**Danio rerio rabggta – Geranylgeranyl transferase type-2 subunit alpha**

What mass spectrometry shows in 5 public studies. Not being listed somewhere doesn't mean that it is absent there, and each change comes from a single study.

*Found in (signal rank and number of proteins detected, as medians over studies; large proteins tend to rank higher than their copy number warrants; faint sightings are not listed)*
  sperm [#1400 of 4700 (1 study)]
  PAC2 cells [#3100 of 6400 (1 study)]
  atrium [#2900 of 5300 (1 study)]
  larval trunk [#3200 of 5700 (1 study)]
  ventricle [#3400 of 5000 (1 study)]
  larva [#4200 of 6000 (1 study)]